**Proteins in styrene-maleic acid-resistant membrane fragments from human HL-60 promyelocytic cells (1 to 228 of 1373)**

Detergent-free solubilization with styrene-maleic acid (SMA) copolymer turns most of a membrane into small nanodiscs, leaving larger fragments rich in raft lipids such as cholesterol. Those resistant fragments were collected by sedimentation from HL-60 cells, a human promyelocytic leukaemia line, and analysed by label-free proteomics.

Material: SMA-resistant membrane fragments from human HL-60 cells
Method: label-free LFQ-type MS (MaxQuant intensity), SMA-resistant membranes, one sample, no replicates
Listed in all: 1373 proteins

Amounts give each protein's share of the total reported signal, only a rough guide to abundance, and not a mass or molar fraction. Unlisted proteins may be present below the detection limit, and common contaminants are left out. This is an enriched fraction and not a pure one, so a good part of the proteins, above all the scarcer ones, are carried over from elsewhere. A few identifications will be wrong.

rank	symbol	name	amount (ppm)	usual_location
1	MPO	Myeloperoxidase	67000	lysosome
2	GNAI2	Guanine nucleotide-binding protein G(i) subunit alpha-2	44000	cytoplasm and cytoskeleton
3	H4C1	Histone H4	29000	nucleus and chromosome
4	SLC25A6	ADP/ATP translocase 3	28000	mitochondrion and membrane
5	ACTG1	Actin, cytoplasmic 2	27000	cytoplasm and cytoskeleton
6	PHB2	Prohibitin-2	21000	mitochondrion and cytoplasm
7	STOML2	Stomatin-like protein 2, mitochondrial	19000	cell membrane and mitochondrion
8	NPM1	Nucleophosmin	18000	nucleus and nucleolus
9	H2BC15/H2BC9/H2BC14/…	Histone H2B type 1-N	16000	nucleus and chromosome
10	COX4I1	Cytochrome c oxidase subunit 4 isoform 1, mitochondrial	16000	mitochondrion
11	VDAC2	Non-selective voltage-gated ion channel VDAC2	15000	mitochondrion and membrane
12	HSP90AB1	Heat shock protein HSP 90-beta	15000	cytoplasm and melanosome
13	EEF1A1/EEF1A1P5	Elongation factor 1-alpha 1	15000	cytoplasm and nucleus
14	H2AC14/H2AC12/H2AC7/…	Histone H2A type 1-J	14000	nucleus and chromosome
15	PHB1	Prohibitin 1	13000	mitochondrion and nucleus
16	VDAC1	Non-selective voltage-gated ion channel VDAC1	13000	mitochondrion and cell membrane
17	ANPEP	Aminopeptidase N	12000	cell membrane
18	MYH9	Myosin-9	11000	cytoplasm and cytoskeleton
19	SLC25A5	ADP/ATP translocase 2	11000	mitochondrion and membrane
20	COX5B	Cytochrome c oxidase subunit 5B, mitochondrial	10000	mitochondrion
21	PKM	Pyruvate kinase PKM	10000	cytoplasm and nucleus
22	STOM	Stomatin	10000	cell membrane and cytoplasm
23	NCL	Nucleolin	9500	nucleus and nucleolus
24	PLAUR	Urokinase plasminogen activator surface receptor	9200	cell membrane and cell projection
25	ALDOA	Fructose-bisphosphate aldolase A	9000	cytoplasm and myofibril
26	COX5A	Cytochrome c oxidase subunit 5A, mitochondrial	8900	mitochondrion
27	TUBA1B	Tubulin alpha-1B chain	8900	cytoplasm and cytoskeleton
28	HSPA8	Heat shock cognate 71 kDa protein	8000	cytoplasm and melanosome
29	NNT	NAD(P) transhydrogenase, mitochondrial	7300	mitochondrion
30	HNRNPA1	Heterogeneous nuclear ribonucleoprotein A1	7000	nucleus and cytoplasm
31	HNRNPA2B1	Heterogeneous nuclear ribonucleoproteins A2/B1	6400	nucleus and nucleoplasm
32	RPS27A	Ubiquitin-ribosomal protein eS31 fusion protein	5600	cytoplasm and nucleus
33	CD59	CD59 glycoprotein	5500	cell membrane and secreted
34	H3C1	Histone H3.1	5500	nucleus and chromosome
35	COX6C	Cytochrome c oxidase subunit 6C	5300	mitochondrion
36	GAPDH	Glyceraldehyde-3-phosphate dehydrogenase	5300	cytoplasm and cytosol
37	TUBB4B	Tubulin beta-4B chain	5200	cytoplasm and cytoskeleton
38	LAMTOR1	Ragulator complex protein LAMTOR1	5000	lysosome and late endosome membrane
39	COX7A2	Cytochrome c oxidase subunit 7A2, mitochondrial	4900	mitochondrion
40	PDIA3	Protein disulfide-isomerase A3	4600	endoplasmic reticulum and melanosome
41	BST1	ADP-ribosyl cyclase/cyclic ADP-ribose hydrolase 2	4500	cell membrane
42	H1-4	Histone H1.4	4200	nucleus and chromosome
43	TFRC	Transferrin receptor protein 1	4200	cell membrane and melanosome
44	FLNA	Filamin-A	4100	cytoplasm and cell cortex
45	PGK1	Phosphoglycerate kinase 1	4100	cytoplasm and cytosol
46	HSPA5	Endoplasmic reticulum chaperone BiP	3900	endoplasmic reticulum and melanosome
47	PFN1	Profilin-1	3800	cytoplasm and cytoskeleton
48	MT-CO2	Cytochrome c oxidase subunit 2	3700	mitochondrion
49	HNRNPK	Heterogeneous nuclear ribonucleoprotein K	3700	
50	CD44	CD44 antigen	3700	cell membrane and cell projection
51	RAP2B	Ras-related protein Rap-2b	3700	recycling endosome membrane
52	CORO1A	Coronin-1A	3700	cytoplasm and cytoskeleton
53	PRDX1	Peroxiredoxin-1	3600	cytoplasm and melanosome
54	HSP90AA1	Heat shock protein HSP 90-alpha	3500	nucleus and cytoplasm
55	IMMT	MICOS complex subunit MIC60	3500	mitochondrion
56	HMGB1/HMGB1P1	High mobility group protein B1	3400	nucleus and chromosome
57	LGALS9	Galectin-9	3300	cytoplasm and nucleus
58	CAT	Catalase	3100	peroxisome
59	CD48	CD48 antigen	3100	cell membrane and membrane raft
60	ATAD3A	ATPase family AAA domain-containing protein 3A	3100	mitochondrion
61	ENO1	Alpha-enolase	3000	cytoplasm and cell membrane
62	VDAC3	Non-selective voltage-gated ion channel VDAC3	3000	mitochondrion and membrane
63	S100A9	Protein S100-A9	3000	secreted and cytoplasm
64	TUBB	Tubulin beta chain	3000	cytoplasm and cytoskeleton
65	P4HB	Protein disulfide-isomerase	3000	endoplasmic reticulum and melanosome
66	HNRNPA3	Heterogeneous nuclear ribonucleoprotein A3	2800	nucleus
67	HNRNPC	Heterogeneous nuclear ribonucleoprotein C	2800	
68	LMNA	Prelamin-A/C	2700	nucleus and nucleoplasm
69	B4DKV4	cDNA FLJ60647, highly similar to Keratin, type II cytoskeletal 6B	2700	
70	MTCH2	Mitochondrial carrier homolog 2	2700	mitochondrion
71	HSP90B1	Endoplasmin	2600	endoplasmic reticulum and sarcoplasmic reticulum lumen
72	SFPQ	Splicing factor, proline- and glutamine-rich	2600	nucleus and cytoplasm
73	GNAI3	Guanine nucleotide-binding protein G(i) subunit alpha-3	2500	cytoplasm and cell membrane
74	HSPD1	60 kDa heat shock protein, mitochondrial	2400	mitochondrion
75	CD55	Complement decay-accelerating factor	2300	cell membrane and secreted
76	LCP1	Plastin-2	2300	cytoplasm and cytoskeleton
77	BST2	Bone marrow stromal antigen 2	2300	Golgi and cell membrane
78	ATP1A1	Sodium/potassium-transporting ATPase subunit alpha-1	2300	cell membrane and basolateral cell membrane
79	EEF1G	Elongation factor 1-gamma	2300	
80	SMPDL3B	Acid sphingomyelinase-like phosphodiesterase 3b	2200	secreted and cell membrane
81	PPIA	Peptidyl-prolyl cis-trans isomerase A	2100	cytoplasm and secreted
82	ACTC1/ACTA2/ACTG2	Actin, alpha cardiac muscle 1	2100	cytoplasm and cytoskeleton
83	SRSF7	Serine/arginine-rich splicing factor 7	2000	nucleus and cytoplasm
84	ARHGDIB	Rho GDP-dissociation inhibitor 2	2000	cytoplasm and cytosol
85	SRSF3	Serine/arginine-rich splicing factor 3	1900	nucleus and cytoplasm
86	PA2G4	Proliferation-associated protein 2G4	1900	cytoplasm and nucleus
87	RAN	GTP-binding nuclear protein Ran	1800	nucleus and cytoplasm
88	EEF2	Elongation factor 2	1800	cytoplasm and nucleus
89	LMNB1	Lamin-B1	1800	nucleus
90	VAMP8	Vesicle-associated membrane protein 8	1800	lysosome and early endosome membrane
91	NME2	Nucleoside diphosphate kinase B	1800	cytoplasm and cell projection
92	HSPE1	10 kDa heat shock protein, mitochondrial	1800	mitochondrion
93	NONO	Non-POU domain-containing octamer-binding protein	1700	nucleus and nucleolus
94	LYN	Tyrosine-protein kinase Lyn	1700	cell membrane and nucleus
95	RPS3	Small ribosomal subunit protein uS3	1700	cytoplasm and nucleus
96	SRSF1	Serine/arginine-rich splicing factor 1	1700	cytoplasm and nucleus
97	LDHA	L-lactate dehydrogenase A chain	1700	cytoplasm
98	HNRNPD	Heterogeneous nuclear ribonucleoprotein D0	1600	nucleus and cytoplasm
99	HNRNPU	Heterogeneous nuclear ribonucleoprotein U	1600	nucleus and chromosome
100	LGALS1	Galectin-1	1600	secreted and extracellular space
101	CLTC	Clathrin heavy chain 1	1600	cytoplasmic vesicle membrane and membrane
102	CALR	Calreticulin	1500	endoplasmic reticulum and cytoplasm
103	ALDOC	Fructose-bisphosphate aldolase C	1500	
104	DPYSL5	Dihydropyrimidinase-related protein 5	1500	cytoplasm
105	TAGLN2	Transgelin-2	1500	
106	ATP5F1A	ATP synthase F(1) complex subunit alpha, mitochondrial	1500	mitochondrion and cell membrane
107	CANX	Calnexin	1500	endoplasmic reticulum and mitochondrion
108	TCIRG1	V-type proton ATPase 116 kDa subunit a 3	1400	membrane
109	CHCHD3	MICOS complex subunit MIC19	1400	mitochondrion and cytoplasm
110	DDX5	Probable ATP-dependent RNA helicase DDX5	1400	nucleus and nucleolus
111	RPN1	Dolichyl-diphosphooligosaccharide--protein glycosyltransferase subunit 1	1400	endoplasmic reticulum and melanosome
112	HM13	Signal peptide peptidase	1300	endoplasmic reticulum and membrane
113	CFL1	Cofilin-1	1300	nucleus and cytoplasm
114	NDUFA13	NADH dehydrogenase [ubiquinone] 1 alpha subcomplex subunit 13	1300	mitochondrion and nucleus
115	ACTR3	Actin-related protein 3	1300	cytoplasm and cytoskeleton
116	SRSF2	Serine/arginine-rich splicing factor 2	1300	nucleus and nucleoplasm
117	PAICS	Bifunctional phosphoribosylaminoimidazole carboxylase/phosphoribosylaminoimidazole succinocarboxamide synthetase	1300	
118	ARG1	Arginase-1	1300	cytoplasm and cytoplasmic granule
119	SLC25A1	Tricarboxylate transport protein, mitochondrial	1300	mitochondrion
120	EPRS1	Bifunctional glutamate/proline--tRNA ligase	1300	cytoplasm and cytosol
121	SUPT16H	FACT complex subunit SPT16	1200	nucleus and chromosome
122	RPS8	Small ribosomal subunit protein eS8	1200	cytoplasm and membrane
123	EIF4A1	Eukaryotic initiation factor 4A-I	1200	cytoplasm and perinuclear region
124	MYADM	Myeloid-associated differentiation marker	1200	membrane
125	CD47	Leukocyte surface antigen CD47	1200	cell membrane
126	SAMM50	Sorting and assembly machinery component 50 homolog	1200	mitochondrion and cytoplasm
127	SSRP1	FACT complex subunit SSRP1	1200	nucleus and nucleolus
128	ARPC4	Actin-related protein 2/3 complex subunit 4	1100	cytoplasm and cytoskeleton
129	FUS	RNA-binding protein FUS	1100	nucleus
130	HMGB2	High mobility group protein B2	1100	nucleus and chromosome
131	RCC2	Protein RCC2	1100	nucleus and nucleolus
132	MYO1G	Unconventional myosin-Ig	1100	cell membrane and cell projection
133	MCM4		1100	
134	SCAMP3	Secretory carrier-associated membrane protein 3	1100	membrane
135	COX7C	Cytochrome c oxidase subunit 7C, mitochondrial	1100	mitochondrion
136	H1-2	Histone H1.2	1100	nucleus and chromosome
137	IMPDH2	Inosine-5'-monophosphate dehydrogenase 2	1100	cytoplasm and nucleus
138	ITGB2	Integrin beta-2	1100	cell membrane and membrane raft
139	S100A8	Protein S100-A8	1100	secreted and cytoplasm
140	MCM3	DNA replication licensing factor MCM3	1100	nucleus and chromosome
141	GNB1	Guanine nucleotide-binding protein G(I)/G(S)/G(T) subunit beta-1	1000	
142	THRAP3	Thyroid hormone receptor-associated protein 3	1000	nucleus and nucleoplasm
143	SND1	Staphylococcal nuclease domain-containing protein 1	1000	cytoplasm and nucleus
144	CAP1	Adenylyl cyclase-associated protein 1	1000	cell membrane
145	MTFP1	Mitochondrial fission process protein 1	1000	mitochondrion
146	CTSG	Cathepsin G	1000	cell membrane and cytoplasmic granule
147	B4DLN1	Mitochondrial dicarboxylate carrier	990	
148	ANXA6	Annexin A6	990	cytoplasm and melanosome
149	HNRNPH1	Heterogeneous nuclear ribonucleoprotein H	980	nucleus and nucleoplasm
150	RAB7A	Ras-related protein Rab-7a	970	cytoplasmic vesicle and phagosome membrane
151	EIF3C/EIF3CL	Eukaryotic translation initiation factor 3 subunit C	970	cytoplasm
152	SLC25A24	Mitochondrial adenyl nucleotide antiporter SLC25A24	960	mitochondrion
153	DNAJC5	DnaJ homolog subfamily C member 5	960	cytoplasm and cytosol
154	XRCC6	X-ray repair cross-complementing protein 6	950	nucleus and chromosome
155	SYNCRIP	Heterogeneous nuclear ribonucleoprotein Q	940	cytoplasm and microsome
156	FASN	Fatty acid synthase	940	cytoplasm and melanosome
157	DKFZp686J1372	Epididymis luminal protein 189	930	
158	NSD3	Histone-lysine N-methyltransferase NSD3	920	nucleus and chromosome
159	LAMP1	Lysosome-associated membrane glycoprotein 1	910	lysosome and endosome membrane
160	SUB1	Activated RNA polymerase II transcriptional coactivator p15	900	nucleus
161	RGS19	Regulator of G-protein signaling 19	900	membrane
162	MBOAT7	Membrane-bound acylglycerophosphatidylinositol O-acyltransferase MBOAT7	900	endoplasmic reticulum
163	STK38	Serine/threonine-protein kinase 38	890	nucleus and cytoplasm
164	CBX3	Chromobox protein homolog 3	890	nucleus
165	TXN	Thioredoxin	880	nucleus and cytoplasm
166	PABPC1	Polyadenylate-binding protein 1	870	cytoplasm and stress granule
167	RPS3A	Small ribosomal subunit protein eS1	860	cytoplasm and nucleus
168	NDUFS1	NADH-ubiquinone oxidoreductase 75 kDa subunit, mitochondrial	850	mitochondrion
169	HSPA9	Stress-70 protein, mitochondrial	850	mitochondrion and nucleus
170	RAC2	Ras-related C3 botulinum toxin substrate 2	830	cytoplasm
171	SCAMP2	Secretory carrier-associated membrane protein 2	830	Golgi and recycling endosome membrane
172	ACTN4	Alpha-actinin-4	830	nucleus and cytoplasm
173	RPS4X	Small ribosomal subunit protein eS4, X isoform	820	cytoplasm and nucleus
174	IGK@	IGK@ protein	820	
175	MCM7	DNA replication licensing factor MCM7	820	nucleus and chromosome
176	ERLIN2	Erlin-2	820	endoplasmic reticulum
177	RPL7A	Large ribosomal subunit protein eL8	810	cytoplasm
178	DNAJC13	DnaJ homolog subfamily C member 13	810	early endosome and early endosome membrane
179	H2AZ2/H2AZ1	Histone H2A.V	800	nucleus and chromosome
180	ANXA2/ANXA2P2	Annexin A2	800	secreted and extracellular space
181	RPL4	Large ribosomal subunit protein uL4	790	cytoplasm
182	TRA2B	Transformer-2 protein homolog beta	780	nucleus
183	HNRNPM	Heterogeneous nuclear ribonucleoprotein M	770	nucleus and nucleolus
184	PTPN6	Tyrosine-protein phosphatase non-receptor type 6	770	cytoplasm and nucleus
185	TKT	Transketolase	770	
186	RPL6	Large ribosomal subunit protein eL6	770	cytoplasm and cytosol
187	CCT8	T-complex protein 1 subunit theta	760	cytoplasm and cytoskeleton
188	ARPC2	Actin-related protein 2/3 complex subunit 2	750	cytoplasm and cytoskeleton
189	EIF4B	Eukaryotic translation initiation factor 4B	750	
190	VCP	Transitional endoplasmic reticulum ATPase	750	cytoplasm and cytosol
191	PCBP1	Poly(rC)-binding protein 1	730	nucleus and cytoplasm
192	MCM2	DNA replication licensing factor MCM2	730	nucleus and chromosome
193	ATP5F1B	ATP synthase F(1) complex subunit beta, mitochondrial	730	mitochondrion
194	DDX17	Probable ATP-dependent RNA helicase DDX17	730	nucleus and nucleolus
195	NDUFA9	NADH dehydrogenase [ubiquinone] 1 alpha subcomplex subunit 9, mitochondrial	730	mitochondrion
196	PRNP	Major prion protein	730	cell membrane and Golgi
197	LDHB	L-lactate dehydrogenase B chain	720	cytoplasm and mitochondrion
198	SNAP23	Synaptosomal-associated protein 23	710	cell membrane and synapse
199	BSG	Basigin	710	melanosome and cell membrane
200	CD81	CD81 antigen	700	cell membrane and basolateral cell membrane
201	PARP1	Poly [ADP-ribose] polymerase 1	700	chromosome and nucleus
202	SRRT	Serrate RNA effector molecule homolog	690	nucleus and nucleoplasm
203	CEACAM6	Cell adhesion molecule CEACAM6	690	cell membrane and apical cell membrane
204	MDH2	Malate dehydrogenase, mitochondrial	680	mitochondrion
205	TRIM28	Transcription intermediary factor 1-beta	680	nucleus
206	CCT3	T-complex protein 1 subunit gamma	670	cytoplasm
207	NDUFV1	NADH dehydrogenase [ubiquinone] flavoprotein 1, mitochondrial	670	mitochondrion
208	NDUFB10	NADH dehydrogenase [ubiquinone] 1 beta subcomplex subunit 10	670	mitochondrion
209	TSPO	Translocator protein	670	mitochondrion
210	PSMA7	Proteasome subunit alpha type-7	670	cytoplasm and nucleus
211	HSPA6	Heat shock 70 kDa protein 6	660	
212	HNRNPAB	Heterogeneous nuclear ribonucleoprotein A/B	650	nucleus and cytoplasm
213	RPSA	Small ribosomal subunit protein uS2	640	cell membrane and cytoplasm
214	BLMH	Bleomycin hydrolase	640	cytoplasm and cytoplasmic granule
215	RACK1	Small ribosomal subunit protein RACK1	640	cell membrane and cytoplasm
216	RPS11	Small ribosomal subunit protein uS17	640	cytoplasm and nucleus
217	ARF1	ADP-ribosylation factor 1	640	Golgi and synapse
218	MCM6	DNA replication licensing factor MCM6	630	nucleus and chromosome
219	RPS20	Small ribosomal subunit protein uS10	630	cytoplasm
220	RPS2	Small ribosomal subunit protein uS5	630	cytoplasm and nucleus
221	MATR3	Matrin-3	620	nucleus
222	MT-CO3	Cytochrome c oxidase subunit 3	600	mitochondrion
223	HIGD2A	HIG1 domain family member 2A, mitochondrial	600	mitochondrion
224	RPN2	Dolichyl-diphosphooligosaccharide--protein glycosyltransferase subunit 2	600	endoplasmic reticulum
225	GANAB	Neutral alpha-glucosidase AB	590	endoplasmic reticulum and Golgi
226	PTBP1	Polypyrimidine tract-binding protein 1	590	nucleus
227	RPS9	Small ribosomal subunit protein uS4	590	cytoplasm and nucleus
228	NDUFS3	NADH dehydrogenase [ubiquinone] iron-sulfur protein 3, mitochondrial	590	mitochondrion

Myeloperoxidase, the main enzyme of the azurophil granules of promyelocytes, is the most intense protein, suggesting granule membranes co-sediment. GPI-anchored proteins such as the urokinase receptor PLAUR, CD59 and BST1 appear alongside GNAI2 and stomatin, while prohibitins, VDACs, ADP/ATP translocases and cytochrome c oxidase subunits show a large mitochondrial membrane contribution.